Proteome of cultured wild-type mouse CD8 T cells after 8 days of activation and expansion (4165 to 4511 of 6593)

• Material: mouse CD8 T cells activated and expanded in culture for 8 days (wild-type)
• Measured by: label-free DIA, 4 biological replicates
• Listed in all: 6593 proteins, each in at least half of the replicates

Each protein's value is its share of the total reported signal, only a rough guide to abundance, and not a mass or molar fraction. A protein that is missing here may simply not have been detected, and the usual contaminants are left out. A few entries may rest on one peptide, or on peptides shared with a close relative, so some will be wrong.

• Activating signal cointegrator 1 complex subunit 2 (Ascc2) [Q91WR3]	11 ppm
• BAG family molecular chaperone regulator 5 (Bag5) [Q8CI32]	11 ppm
• Immunity-related GTPase family Q protein (Irgq) [Q8VIM9]	11 ppm
• Protein transport protein Sec31B (Sec31b/Sec31a) [Q3TZ89]	11 ppm
• Tumor protein p63-regulated gene 1-like protein (Tprg1l) [Q9DBS2]	11 ppm
• Pre-B-cell leukemia transcription factor-interacting protein 1 (Pbxip1) [Q3TVI8]	11 ppm
• MORF4 family-associated protein 1 (Mrfap1) [Q9CQL7]	11 ppm
• SLIT-ROBO Rho GTPase-activating protein 2 (Srgap2) [Q91Z67]	11 ppm
• Cyclin-dependent kinase 17 (Cdk17) [Q8K0D0]	11 ppm
• Cytosolic iron-sulfur assembly component 2A (Ciao2a) [Q9DCL2]	11 ppm
• Transmembrane protein 263 (Tmem263) [Q9DAM7]	11 ppm
• Nuclear envelope phosphatase-regulatory subunit 1 (Cnep1r1) [Q3UJ81]	11 ppm
• Signal-induced proliferation-associated 1-like protein 1 (Sipa1l1) [Q8C0T5]	11 ppm
• COMM domain-containing protein 7 (Commd7) [Q8BG94]	10 ppm
• Solute carrier family 38 member 10 (Slc38a10) [Q5I012]	10 ppm
• Lysophospholipid acyltransferase LPCAT4 (Lpcat4) [Q6NVG1]	10 ppm
• Lysosomal-associated transmembrane protein 5 (Laptm5) [Q61168]	10 ppm
• Cyclin-dependent kinase 2-associated protein 1 (Cdk2ap1) [O35207]	10 ppm
• Kinesin-like protein KIF16B (Kif16b) [B1AVY7]	10 ppm
• Pre-mRNA-processing factor 39 (Prpf39) [Q8K2Z2]	10 ppm
• DNA-directed RNA polymerase II subunit RPB11 (Polr2j) [O08740]	10 ppm
• 26S proteasome non-ATPase regulatory subunit 10 (Psmd10) [Q9Z2X2]	10 ppm
• X-linked retinitis pigmentosa GTPase regulator (Rpgr) [Q9R0X5]	10 ppm
• Serine hydrolase-like protein (Serhl) [Q9EPB5]	10 ppm
• Protein yippee-like 5 (Ypel5) [P62700]	10 ppm
• Transcription initiation factor TFIID subunit 5 (Taf5) [Q8C092]	10 ppm
• Cyclic GMP-AMP phosphodiesterase SMPDL3A (Smpdl3a) [P70158]	10 ppm
• Chloride channel CLIC-like protein 1 (Clcc1) [Q99LI2]	10 ppm
• Translation initiation factor IF-2, mitochondrial (Mtif2) [Q91YJ5]	10 ppm
• Tyrosine-protein phosphatase non-receptor type 12 (Ptpn12) [P35831]	10 ppm
• Palmitoyltransferase ZDHHC3 (Zdhhc3) [Q8R173]	10 ppm
• NF-kappa-B-activating protein (Nkap) [Q9D0F4]	10 ppm
• Signal transducing adapter molecule 2 (Stam2) [O88811]	10 ppm
• Anaphase-promoting complex subunit 7 (Anapc7) [Q9WVM3]	10 ppm
• Protein Wiz (Wiz) [O88286]	10 ppm
• Vacuolar protein sorting-associated protein 45 (Vps45) [P97390]	10 ppm
• Integrin alpha-E (Itgae) [Q60677]	10 ppm
• Beta-1,4-galactosyltransferase 7 (B4galt7) [Q8R087]	10 ppm
• ELKS/Rab6-interacting/CAST family member 1 (Erc1) [Q99MI1]	10 ppm
• Protein furry homolog (Fry) [E9Q8I9]	10 ppm
• Vesicle transport protein SEC20 (Bnip1) [Q6QD59]	10 ppm
• Ubiquitin-like protein 3 (Ubl3) [Q9Z2M6]	10 ppm
• Peroxisomal 2,4-dienoyl-CoA reductase [(3E)-enoyl-CoA-producing] (Decr2) [Q9WV68]	10 ppm
• Testis-expressed protein 264 homolog (Tex264) [E9Q137]	10 ppm
• Sialidase-1 (Neu1) [O35657]	10 ppm
• PCI domain-containing protein 2 (Pcid2) [Q8BFV2]	10 ppm
• COMM domain-containing protein 6 (Commd6) [Q3V4B5]	10 ppm
• DNA replication complex GINS protein PSF1 (Gins1) [Q9CZ15]	10 ppm
• KAT8 regulatory NSL complex subunit 3 (Kansl3) [A2RSY1]	10 ppm
• Terminal uridylyltransferase 7 (Tut7) [Q5BLK4]	10 ppm
• Transcription initiation factor TFIID subunit 2 (Taf2) [Q8C176]	10 ppm
• Histone-lysine N-methyltransferase 2D (Kmt2d) [Q6PDK2]	10 ppm
• Cytochrome c oxidase subunit 3 (mt-Co3) [P00416]	10 ppm
• Deoxyguanosine kinase, mitochondrial (Dguok) [Q9QX60]	10 ppm
• Protein Hikeshi (Hikeshi) [Q9DD02]	10 ppm
• Aspartyl/asparaginyl beta-hydroxylase (Asph) [Q8BSY0]	10 ppm
• GRIP1-associated protein 1 (Gripap1) [Q8VD04]	10 ppm
• Cytochrome c oxidase assembly protein COX16 homolog, mitochondrial (Cox16) [Q9CR63]	10 ppm
• Vacuolar protein sorting-associated protein 16 homolog (Vps16) [Q920Q4]	10 ppm
• H-2 class I histocompatibility antigen, Q8 alpha chain (H2-Q8) [P14430]	10 ppm
• FMR1-interacting protein NUFIP2 (Nufip2) [Q5F2E7]	10 ppm
• Vesicle transport protein USE1 (Use1) [Q9CQ56]	10 ppm
• Disco-interacting protein 2 homolog B (Dip2b) [Q3UH60]	10 ppm
• Mediator of RNA polymerase II transcription subunit 10 (Med10) [Q9CXU0]	10 ppm
• NK-tumor recognition protein (Nktr) [P30415]	10 ppm
• Vacuolar protein sorting-associated protein 53 homolog (Vps53) [Q8CCB4]	10 ppm
• Transcription factor Sp3 (Sp3) [O70494]	10 ppm
• Acyl-coenzyme A thioesterase 8 (Acot8) [P58137]	10 ppm
• Sorbitol dehydrogenase (Sord) [Q64442]	10 ppm
• Nuclear transcription factor Y subunit alpha (Nfya) [P23708]	10 ppm
• Peroxisomal trans-2-enoyl-CoA reductase (Pecr) [Q99MZ7]	10 ppm
• Phosphorylated adapter RNA export protein (Phax) [Q9JJT9]	10 ppm
• NGFI-A-binding protein 1 (Nab1) [Q61122]	10 ppm
• FUN14 domain-containing protein 2 (Fundc2) [Q9D6K8]	10 ppm
• Tripartite motif-containing protein 12A (Trim12a) [Q99PQ1]	10 ppm
• Dihydroxyacetone phosphate acyltransferase (Gnpat) [P98192]	10 ppm
• E3 ubiquitin-protein ligase AMFR (Amfr) [Q9R049]	10 ppm
• Peroxisomal membrane protein PEX16 (Pex16) [Q91XC9]	10 ppm
• Sortilin-related receptor (Sorl1) [O88307]	10 ppm
• NADH dehydrogenase [ubiquinone] 1 alpha subcomplex assembly factor 3 (Ndufaf3) [Q9JKL4]	10 ppm
• NAD-dependent protein deacetylase sirtuin-1 (Sirt1) [Q923E4]	10 ppm
• Nicotinamide/nicotinic acid mononucleotide adenylyltransferase 1 (Nmnat1) [Q9EPA7]	10 ppm
• Regulator of microtubule dynamics protein 3 (Rmdn3) [Q3UJU9]	10 ppm
• Conserved oligomeric Golgi complex subunit 1 (Cog1) [Q9Z160]	10 ppm
• Large ribosomal subunit protein mL66 (Mrps18a) [Q99N85]	10 ppm
• Vacuolar protein sorting-associated protein 37A (Vps37a) [Q8CHS8]	10 ppm
• Dynactin subunit 5 (Dctn5) [Q9QZB9]	10 ppm
• SPRY domain-containing protein 4 (Spryd4) [Q91WK1]	10 ppm
• Dual specificity protein kinase CLK3 (Clk3) [O35492]	10 ppm
• Nuclear receptor coactivator 2 (Ncoa2) [Q61026]	10 ppm
• Glucocorticoid modulatory element-binding protein 1 (Gmeb1) [Q9JL60]	10 ppm
• Transcription factor SOX-9 (Sox9) [Q04887]	10 ppm
• Mevalonate kinase (Mvk) [Q9R008]	10 ppm
• Dehydrogenase/reductase SDR family member 13 (Dhrs13) [Q5SS80]	10 ppm
• Protein FAM169B (Fam169b) [Q8CHT6]	9.9 ppm
• Nucleus accumbens-associated protein 1 (Nacc1) [Q7TSZ8]	9.9 ppm
• Ubiquitin carboxyl-terminal hydrolase 19 (Usp19) [Q3UJD6]	9.9 ppm
• Histone lysine acetyltransferase CREBBP (Crebbp) [P45481]	9.9 ppm
• E3 ubiquitin-protein ligase pellino homolog 1 (Peli1) [Q8C669]	9.9 ppm
• Vacuolar protein sorting-associated protein 33A (Vps33a) [Q9D2N9]	9.9 ppm
• Glycogen [starch] synthase, muscle (Gys1) [Q9Z1E4]	9.9 ppm
• Swi5-dependent recombination DNA repair protein 1 homolog (Sfr1) [Q8BP27]	9.9 ppm
• Adenylate kinase isoenzyme 6 (Ak6) [Q8VCP8]	9.9 ppm
• Uncharacterized protein KIAA2013 (Kiaa2013) [Q91X21]	9.9 ppm
• Renin receptor (Atp6ap2) [Q9CYN9]	9.9 ppm
• Ataxin-7-like protein 3B (Atxn7l3b) [Q3UD01]	9.9 ppm, detected in 3 of 4
• Centromere protein T (Cenpt) [Q3TJM4]	9.9 ppm
• Small ribosomal subunit protein mS31 (Mrps31) [Q61733]	9.9 ppm
• Rho GTPase-activating protein 26 (Arhgap26) [Q6ZQ82]	9.9 ppm
• Coiled-coil-helix-coiled-coil-helix domain-containing protein 7 (Chchd7) [Q8K2Q5]	9.9 ppm
• DNA polymerase epsilon subunit 4 (Pole4) [Q9CQ36]	9.9 ppm
• Regulator of microtubule dynamics protein 1 (Rmdn1) [Q9DCV4]	9.9 ppm
• Zinc finger protein 800 (Znf800) [Q0VEE6]	9.8 ppm
• Early endosome antigen 1 (Eea1) [Q8BL66]	9.8 ppm
• Polyhomeotic-like protein 2 (Phc2) [Q9QWH1]	9.8 ppm
• Protein unc-119 homolog A (Unc119) [Q9Z2R6]	9.8 ppm
• Casein kinase I isoform delta (Csnk1d/Csnk1e) [Q9DC28]	9.8 ppm
• (E3-independent) E2 ubiquitin-conjugating enzyme UBE2O (Ube2o) [Q6ZPJ3]	9.8 ppm
• Small ribosomal subunit protein uS17m (Mrps17) [Q9CQE3]	9.8 ppm
• N-acetyl-D-glucosamine kinase (Nagk) [Q9QZ08]	9.8 ppm
• AF4/FMR2 family member 1 (Aff1) [O88573]	9.8 ppm
• G2 and S phase-expressed protein 1 (Gtse1) [Q8R080]	9.8 ppm
• Polyamine deacetylase HDAC10 (Hdac10) [Q6P3E7]	9.8 ppm
• UBX domain-containing protein 6 (Ubxn6) [Q99PL6]	9.7 ppm
• Spectrin beta chain, erythrocytic (Sptb/Sptbn1) [P15508]	9.7 ppm
• NF-kappa-B inhibitor-interacting Ras-like protein 2 (Nkiras2) [Q9CR56]	9.7 ppm
• Conserved oligomeric Golgi complex subunit 6 (Cog6) [Q8R3I3]	9.7 ppm
• Carboxy-terminal domain RNA polymerase II polypeptide A small phosphatase 1 (Ctdsp1) [P58466]	9.7 ppm
• WD repeat-containing protein 48 (Wdr48) [Q8BH57]	9.7 ppm
• Leucine-rich repeat-containing protein 57 (Lrrc57) [Q9D1G5]	9.7 ppm
• G patch domain-containing protein 1 (Gpatch1) [Q9DBM1]	9.7 ppm
• Translation machinery-associated protein 16 (Tma16) [Q9CR02]	9.7 ppm
• Trimethylguanosine synthase (Tgs1) [Q923W1]	9.7 ppm
• Ras-related protein Rab-37 (Rab37) [Q9JKM7]	9.7 ppm
• Mitochondrial fission factor (Mff) [Q6PCP5]	9.7 ppm
• Protein BTG1 (Btg1) [P62325]	9.7 ppm
• Serine/threonine-protein kinase mTOR (Mtor) [Q9JLN9]	9.7 ppm
• 1-aminocyclopropane-1-carboxylate synthase-like protein 1 (Accs) [A2AIG8]	9.7 ppm
• SID1 transmembrane family member 1 (Sidt1) [Q6AXF6]	9.7 ppm
• Vacuolar protein sorting-associated protein 11 homolog (Vps11) [Q91W86]	9.6 ppm
• Probable cation-transporting ATPase 13A5 (Atp13a5) [Q3TYU2]	9.6 ppm
• Motile sperm domain-containing protein 3 (Mospd3) [Q8BGG6]	9.6 ppm
• Ras association domain-containing protein 5 (Rassf5) [Q5EBH1]	9.6 ppm
• AT-rich interactive domain-containing protein 1B (Arid1b) [E9Q4N7]	9.6 ppm
• Copper homeostasis protein cutC homolog (Cutc) [Q9D8X1]	9.6 ppm
• E3 ubiquitin-protein ligase Rnf220 (Rnf220) [Q6PDX6]	9.6 ppm
• Cordon-bleu protein-like 1 (Cobll1) [Q3UMF0]	9.6 ppm
• Tyrosine-protein phosphatase non-receptor type 23 (Ptpn23) [Q6PB44]	9.6 ppm
• Mth938 domain-containing protein (Aamdc) [Q8R0P4]	9.6 ppm
• Protein NDRG2 (Ndrg2) [Q9QYG0]	9.6 ppm
• Diablo IAP-binding mitochondrial protein (Diablo) [Q9JIQ3]	9.6 ppm
• Mismatch repair endonuclease PMS2 (Pms2) [P54279]	9.6 ppm
• General transcription factor IIE subunit 2 (Gtf2e2) [Q9D902]	9.6 ppm
• GPI-anchor transamidase (Pigk) [Q9CXY9]	9.6 ppm
• Prostatic acid phosphatase (Acp3) [Q8CE08]	9.6 ppm
• Beta-enolase (Eno3) [P21550]	9.6 ppm
• Serine/threonine-protein phosphatase 6 regulatory ankyrin repeat subunit A (Ankrd28) [Q505D1]	9.6 ppm
• Mitogen-activated protein kinase kinase kinase kinase 4 (Map4k4) [P97820]	9.6 ppm
• Uracil phosphoribosyltransferase homolog (Uprt) [B1AVZ0]	9.5 ppm
• Metalloreductase STEAP3 (Steap3) [Q8CI59]	9.5 ppm
• PDZ and LIM domain protein 7 (Pdlim7) [Q3TJD7]	9.5 ppm
• Nuclear receptor subfamily 2 group C member 2 (Nr2c2) [P49117]	9.5 ppm
• Calcineurin B homologous protein 1 (Chp1) [P61022]	9.5 ppm
• Pre-mRNA-splicing factor CWC25 homolog (Cwc25) [Q9DBF7]	9.5 ppm
• N-alpha-acetyltransferase 16, NatA auxiliary subunit (Naa16) [Q9DBB4]	9.5 ppm
• Fanconi anemia group D2 protein homolog (Fancd2) [Q80V62]	9.5 ppm
• Oxaloacetate tautomerase Fahd2a, mitochondrial (Fahd2a) [Q3TC72]	9.5 ppm
• NADH-cytochrome b5 reductase 1 (Cyb5r1) [Q9DB73]	9.5 ppm
• UPF0688 protein C1orf174 homolog (Q80WR5)	9.5 ppm
• Ran-binding protein 9 (Ranbp9) [P69566]	9.5 ppm
• INO80 complex subunit B (Ino80b) [Q99PT3]	9.5 ppm
• E3 ubiquitin-protein ligase UBR2 (Ubr2) [Q6WKZ8]	9.5 ppm
• Importin-8 (Ipo8) [Q7TMY7]	9.5 ppm
• Insulin-like growth factor 2 mRNA-binding protein 2 (Igf2bp2/Igf2bp3) [Q5SF07]	9.5 ppm
• Caspase-7 (Casp7) [P97864]	9.5 ppm
• Large ribosomal subunit protein mL51 (Mrpl51) [Q9CPY1]	9.5 ppm
• Eukaryotic translation initiation factor 2 subunit 3, Y-linked (Eif2s3y) [Q9Z0N2]	9.4 ppm, detected in 2 of 4
• Kinesin-like protein KIF20B (Kif20b) [Q80WE4]	9.4 ppm
• Protein CREG1 (Creg1) [O88668]	9.4 ppm
• Transforming growth factor beta-1 proprotein (Tgfb1) [P04202]	9.4 ppm
• Golgi-resident adenosine 3',5'-bisphosphate 3'-phosphatase (Bpnt2) [Q80V26]	9.4 ppm
• BCAS3 microtubule associated cell migration factor (Bcas3) [Q8CCN5]	9.4 ppm
• Ethanolamine kinase 1 (Etnk1) [Q9D4V0]	9.4 ppm
• GATOR2 complex protein MIOS (Mios) [Q8VE19]	9.4 ppm
• TGF-beta receptor type-2 (Tgfbr2) [Q62312]	9.4 ppm
• Non-lysosomal glucosylceramidase (Gba2) [Q69ZF3]	9.4 ppm
• PAX-interacting protein 1 (Paxip1) [Q6NZQ4]	9.4 ppm
• UBX domain-containing protein 4 (Ubxn4) [Q8VCH8]	9.4 ppm
• Protein argonaute-1 (Ago1) [Q8CJG1]	9.4 ppm
• F-box only protein 3 (Fbxo3) [Q9DC63]	9.4 ppm
• Mitochondrial inner membrane m-AAA protease component paraplegin (Spg7) [Q3ULF4]	9.4 ppm
• Ataxin-3 (Atxn3) [Q9CVD2]	9.3 ppm
• Biogenesis of lysosome-related organelles complex 1 subunit 4 (Bloc1s4) [Q8VED2]	9.3 ppm
• Leukocyte receptor cluster member 8 homolog (Leng8) [Q8CBY3]	9.3 ppm
• UDP-N-acetylhexosamine pyrophosphorylase (Uap1) [Q91YN5]	9.3 ppm
• CLK4-associating serine/arginine rich protein (Clasrp) [Q8CFC7]	9.3 ppm
• Alpha-mannosidase 2C1 (Man2c1) [Q91W89]	9.3 ppm
• Transmembrane 9 superfamily member 1 (Tm9sf1) [Q9DBU0]	9.3 ppm
• Leucine-rich repeat protein SHOC-2 (Shoc2) [O88520]	9.3 ppm
• Chitinase domain-containing protein 1 (Chid1) [Q922Q9]	9.3 ppm
• Receptor-type tyrosine-protein phosphatase alpha (Ptpra/Ptpre) [P18052]	9.3 ppm
• Single-pass membrane and coiled-coil domain-containing protein 4 (Smco4) [Q9JIS3]	9.3 ppm
• Integrator complex subunit 6-like (Ints6l) [Q8BND4]	9.3 ppm
• Synergin gamma (Synrg) [Q5SV85]	9.3 ppm
• ELL-associated factor 1 (Eaf1) [Q9D4C5]	9.3 ppm
• Protein KHNYN (Khnyn) [Q80U38]	9.2 ppm
• Cancer-related nucleoside-triphosphatase homolog (Ntpcr) [Q9CQA9]	9.2 ppm
• Protein PIMREG (Pimreg) [Q8BFY7]	9.2 ppm
• Protein JTB (Jtb) [O88824]	9.2 ppm
• Actin, gamma-enteric smooth muscle (Actg2) [P63268]	9.2 ppm
• Arrestin domain-containing protein 1 (Arrdc1) [Q99KN1]	9.2 ppm
• COMM domain-containing protein 8 (Commd8) [Q9CZG3]	9.2 ppm
• KAT8 regulatory NSL complex subunit 1 (Kansl1) [Q80TG1]	9.2 ppm
• Origin recognition complex subunit 3 (Orc3) [Q9JK30]	9.2 ppm
• WW domain-containing adapter protein with coiled-coil (Wac) [Q924H7]	9.2 ppm
• PHD finger protein 23 (Phf23) [Q8BSN5]	9.2 ppm
• Kinetochore-associated protein NSL1 homolog (Nsl1) [Q8K305]	9.2 ppm
• Protein deacetylase HDAC6 (Hdac6) [Q9Z2V5]	9.2 ppm
• ORM1-like protein 1 (Ormdl1) [Q921I0]	9.2 ppm, detected in 3 of 4
• Histone-lysine N-methyltransferase SUV39H2 (Suv39h2) [Q9EQQ0]	9.2 ppm
• Squalene monooxygenase (Sqle) [P52019]	9.2 ppm
• DnaJ homolog subfamily C member 10 (Dnajc10) [Q9DC23]	9.2 ppm
• U7 snRNA-associated Sm-like protein LSm11 (Lsm11) [Q8BUV6]	9.2 ppm
• Egl nine homolog 1 (Egln1) [Q91YE3]	9.2 ppm
• Zinc finger protein 280C (Znf280c) [Q6P3Y5]	9.1 ppm
• Syntaxin-11 (Stx11) [Q9D3G5]	9.1 ppm
• Male-specific lethal 1 homolog (Msl1) [Q6PDM1]	9.1 ppm
• Helicase-like transcription factor (Hltf) [Q6PCN7]	9.1 ppm
• Fibulin-1 (Fbln1) [Q08879]	9.1 ppm
• Spermatogenesis-defective protein 39 homolog (Vipas39) [Q8BGQ1]	9.1 ppm
• E3 ubiquitin-protein ligase RNF14 (Rnf14) [Q9JI90]	9.1 ppm
• F-box-like/WD repeat-containing protein TBL1X (Tbl1x) [Q9QXE7]	9.1 ppm
• N-alpha-acetyltransferase 20 (Naa20) [P61600]	9.1 ppm
• BRISC and BRCA1-A complex member 2 (Babam2) [Q8K3W0]	9.1 ppm
• Tripartite motif-containing protein 59 (Trim59) [Q922Y2]	9.1 ppm
• LanC-like protein 2 (Lancl2) [Q9JJK2]	9.1 ppm
• Syntaxin-6 (Stx6) [Q9JKK1]	9.1 ppm
• General transcription factor 3C polypeptide 1 (Gtf3c1) [Q8K284]	9.1 ppm
• Splicing factor, arginine/serine-rich 19 (Scaf1) [Q5U4C3]	9.1 ppm
• G-rich sequence factor 1 (Grsf1) [Q8C5Q4]	9.1 ppm
• Zinc finger ZZ-type and EF-hand domain-containing protein 1 (Zzef1) [Q5SSH7]	9.1 ppm
• Proline and serine-rich protein 1 (Proser1) [Q5PRE5]	9.1 ppm
• GRIP and coiled-coil domain-containing protein 1 (Gcc1) [Q9D4H2]	9.1 ppm
• Armadillo repeat-containing protein 6 (Armc6) [Q8BNU0]	9.1 ppm
• Large ribosomal subunit protein mL63 (Mrpl57) [Q9CQF8]	9 ppm
• Zinc finger protein 431 (Znf431/Zfp120) [E9QAG8]	9 ppm
• Kinesin-like protein KIF20A (Kif20a) [P97329]	9 ppm
• Spatacsin (Spg11) [Q3UHA3]	9 ppm
• Ras-related protein Rab-7L1 (Rab29) [Q91YQ1]	9 ppm
• Protein FAM78A (Fam78a) [Q8C552]	9 ppm
• Serine/threonine-protein kinase SIK3 (Sik3) [Q6P4S6]	9 ppm
• Phosphofurin acidic cluster sorting protein 2 (Pacs2/Pacs1) [Q3V3Q7]	9 ppm
• E3 ubiquitin-protein ligase listerin (Ltn1) [Q6A009]	9 ppm
• LYR motif-containing protein 4 (Lyrm4) [Q8K215]	9 ppm
• Mediator of RNA polymerase II transcription subunit 1 (Med1) [Q925J9]	9 ppm
• Protein phosphatase 1 regulatory subunit 12C (Ppp1r12c) [Q3UMT1]	9 ppm
• AT-rich interactive domain-containing protein 4A (Arid4a) [F8VPQ2]	9 ppm
• Abscission/NoCut checkpoint regulator (Zfyve19) [Q9DAZ9]	9 ppm
• Iron-sulfur cluster assembly enzyme ISCU (Iscu) [Q9D7P6]	9 ppm
• Tetratricopeptide repeat protein 23-like (Ttc23l) [A6H6E9]	8.9 ppm
• Bromodomain-containing protein 8 (Brd8) [Q8R3B7]	8.9 ppm
• Natural killer cells antigen CD94 (Klrd1) [O54707]	8.9 ppm
• HEAT repeat-containing protein 5B (Heatr5b) [Q8C547]	8.9 ppm
• Pyroglutamyl-peptidase 1 (Pgpep1) [Q9ESW8]	8.9 ppm
• Centrosomal protein of 57 kDa (Cep57) [Q8CEE0]	8.9 ppm
• 1,4-alpha-glucan-branching enzyme (Gbe1) [Q9D6Y9]	8.9 ppm
• Baculoviral IAP repeat-containing protein 3 (Birc3/Birc2) [O08863]	8.9 ppm
• Intermembrane lipid transfer protein VPS13C (Vps13c) [Q8BX70]	8.9 ppm
• Armadillo repeat-containing protein 1 (Armc1) [Q9D7A8]	8.9 ppm
• CCR4-NOT transcription complex subunit 8 (Cnot8) [Q9D8X5]	8.9 ppm
• UPF0488 protein C8orf33 homolog (Q3U6N9)	8.9 ppm
• E3 ubiquitin-protein ligase RMND5A (Rmnd5a) [Q80YQ8]	8.9 ppm
• Regulator of MON1-CCZ1 complex (Rmc1) [Q8VC42]	8.9 ppm
• Protein sel-1 homolog 1 (Sel1l) [Q9Z2G6]	8.9 ppm
• Cilia- and flagella-associated protein 298 (Cfap298) [Q8BL95]	8.9 ppm
• Glucosamine 6-phosphate N-acetyltransferase (Gnpnat1) [Q9JK38]	8.8 ppm
• SWI/SNF-related matrix-associated actin-dependent regulator of chromatin subfamily A-like protein 1 (Smarcal1) [Q8BJL0]	8.8 ppm
• Cytoplasmic dynein 2 intermediate chain 1 (Dync2i1) [Q8C761]	8.8 ppm
• NFX1-type zinc finger-containing protein 1 (Znfx1) [Q8R151]	8.8 ppm
• Coiled-coil domain-containing protein 97 (Ccdc97) [Q9DBT3]	8.8 ppm
• Nucleolar protein 8 (Nol8) [Q3UHX0]	8.8 ppm
• RNA polymerase II-associated factor 1 homolog (Paf1) [Q8K2T8]	8.8 ppm
• Protein OS-9 (Os9) [Q8K2C7]	8.8 ppm
• B- and T-lymphocyte attenuator (Btla) [Q7TSA3]	8.8 ppm
• G protein pathway suppressor 2 (Gps2) [Q921N8]	8.8 ppm
• Branched-chain-amino-acid aminotransferase, cytosolic (Bcat1) [P24288]	8.8 ppm
• Ankyrin repeat domain-containing protein 11 (Ankrd11) [E9Q4F7]	8.8 ppm
• PIH1 domain-containing protein 1 (Pih1d1) [Q9CQJ2]	8.8 ppm
• Interferon-activable protein 204 (Ifi204/Pyhin1) [P0DOV2]	8.8 ppm
• GA-binding protein subunit beta-1 (Gabpb1) [Q00420]	8.8 ppm
• NEDD8-conjugating enzyme UBE2F (Ube2f) [Q9CY34]	8.7 ppm
• Diphthine--ammonia ligase (Dph6) [Q9CQ28]	8.7 ppm
• FHF complex subunit HOOK interacting protein 2A (Fhip2a) [Q8CDM8]	8.7 ppm
• Tetratricopeptide repeat protein 9C (Ttc9c) [Q810A3]	8.7 ppm
• Methylmalonyl-CoA epimerase, mitochondrial (Mcee) [Q9D1I5]	8.7 ppm
• Geranylgeranyl transferase type-2 subunit beta (Rabggtb) [P53612]	8.7 ppm
• Phospholipase A and acyltransferase 3 (Plaat3) [Q8R3U1]	8.7 ppm
• N(6)-adenosine-methyltransferase catalytic subunit METTL3 (Mettl3) [Q8C3P7]	8.7 ppm
• Ankyrin repeat and SAM domain-containing protein 1A (Anks1a) [P59672]	8.7 ppm
• 5-formyltetrahydrofolate cyclo-ligase (Mthfs) [Q9D110]	8.7 ppm
• Microprocessor complex subunit DGCR8 (Dgcr8) [Q9EQM6]	8.7 ppm
• Tyrosine-protein kinase TXK (Txk) [P42682]	8.7 ppm
• TBC1 domain family member 13 (Tbc1d13) [Q8R3D1]	8.7 ppm
• V-type proton ATPase subunit S1 (Atp6ap1) [Q9R1Q9]	8.7 ppm
• GDP-fucose protein O-fucosyltransferase 1 (Pofut1) [Q91ZW2]	8.7 ppm
• Nitric oxide-associated protein 1 (Noa1) [Q9JJG9]	8.7 ppm
• DNA-directed RNA polymerase II subunit RPB9 (Polr2i) [P60898]	8.7 ppm
• Outer dense fiber protein 2 (Odf2) [A3KGV1]	8.6 ppm
• Enolase-phosphatase E1 (Enoph1) [Q8BGB7]	8.6 ppm
• 1-acyl-sn-glycerol-3-phosphate acyltransferase epsilon (Agpat5) [Q9D1E8]	8.6 ppm
• Nuclear receptor corepressor 2 (Ncor2) [Q9WU42]	8.6 ppm
• Eukaryotic translation initiation factor 4E transporter (Eif4enif1) [Q9EST3]	8.6 ppm
• U11/U12 small nuclear ribonucleoprotein 25 kDa protein (Snrnp25) [Q8VIK1]	8.6 ppm
• Inositol-tetrakisphosphate 1-kinase (Itpk1) [Q8BYN3]	8.6 ppm
• Large ribosomal subunit protein uL10m (Mrpl10) [Q3TBW2]	8.6 ppm
• DNA-directed RNA polymerase III subunit RPC3 (Polr3c) [Q9D483]	8.6 ppm
• Exportin-6 (Xpo6) [Q924Z6]	8.6 ppm
• Coiled-coil domain-containing protein 137 (Ccdc137) [Q8R0K4]	8.6 ppm
• 3-ketodihydrosphingosine reductase (Kdsr) [Q6GV12]	8.6 ppm
• Inhibitor of nuclear factor kappa-B kinase subunit epsilon (Ikbke) [Q9R0T8]	8.6 ppm
• Thyroid transcription factor 1-associated protein 26 (Ccdc59) [Q8R2N0]	8.6 ppm
• Inositol 1,4,5-trisphosphate-gated calcium channel ITPR2 (Itpr2) [Q9Z329]	8.5 ppm
• Heme A synthase COX15 (Cox15) [Q8BJ03]	8.5 ppm
• Guanylate kinase (Guk1) [Q64520]	8.5 ppm
• Palmitoyltransferase ZDHHC5 (Zdhhc5) [Q8VDZ4]	8.5 ppm
• High affinity copper uptake protein 1 (Slc31a1) [Q8K211]	8.5 ppm
• Ketosamine-3-kinase (Fn3krp) [Q8K274]	8.5 ppm
• DNA topoisomerase 3-alpha (Top3a/Top3b) [O70157]	8.5 ppm
• Two pore calcium channel protein 1 (Tpcn1) [Q9EQJ0]	8.5 ppm
• Peregrin (Brpf1) [B2RRD7]	8.5 ppm
• Synaptotagmin-like protein 2 (Sytl2) [Q99N50]	8.5 ppm
• UAP56-interacting factor (Fyttd1) [Q91Z49]	8.5 ppm
• Electron transfer flavoprotein beta subunit lysine methyltransferase (Etfbkmt) [Q80ZM3]	8.5 ppm
• Divergent protein kinase domain 2A (Dipk2a) [Q3USZ8]	8.5 ppm
• Exocyst complex component 6 (Exoc6) [Q8R313]	8.5 ppm
• AT-rich interactive domain-containing protein 4B (Arid4b) [A2CG63]	8.5 ppm
• Phosphoinositide 3-kinase regulatory subunit 5 (Pik3r5) [Q5SW28]	8.5 ppm
• Glycerophosphodiester phosphodiesterase 1 (Gde1) [Q9JL56]	8.4 ppm
• CXXC-type zinc finger protein 1 (Cxxc1) [Q9CWW7]	8.4 ppm
• KH homology domain-containing protein 4 (Khdc4) [Q3TCX3]	8.4 ppm
• Origin recognition complex subunit 5 (Orc5) [Q9WUV0]	8.4 ppm
• Biogenesis of lysosome-related organelles complex 1 subunit 3 (Bloc1s3) [Q5U5M8]	8.4 ppm
• Inactive tyrosine-protein kinase PEAK1 (Peak1) [Q69Z38]	8.4 ppm
• Poly(A) RNA polymerase GLD2 (Tent2) [Q91YI6]	8.4 ppm
• Mis18-binding protein 1 (Mis18bp1) [Q80WQ8]	8.4 ppm
• Methyl-CpG-binding domain protein 1 (Mbd1) [Q9Z2E2]	8.4 ppm
• Tumor protein p53-inducible protein 11 (Trp53i11) [Q4QQM4]	8.4 ppm